## Oryza sativa LOC_Os03g50520 (Dynamin-related protein 1C, putative, expressed)

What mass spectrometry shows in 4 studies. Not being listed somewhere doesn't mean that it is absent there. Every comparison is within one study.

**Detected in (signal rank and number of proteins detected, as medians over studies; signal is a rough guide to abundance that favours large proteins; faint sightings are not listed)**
  shoot; no. 440 of 4300 (1 study)
  shoot (Oryza sativa with Rhizoctonia solani); no. 460 of 4300 (1 study)
  anther; no. 460 of 1700 (1 study)
  leaf; no. 1300 of 4500 (2 studies, 940 to 1700)

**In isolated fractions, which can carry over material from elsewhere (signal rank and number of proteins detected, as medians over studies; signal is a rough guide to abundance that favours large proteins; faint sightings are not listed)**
  shoot, extracellular vesicles (Oryza sativa with Rhizoctonia solani); no. 300 of 3300 (1 study)
  shoot, extracellular vesicles; no. 400 of 3900 (1 study)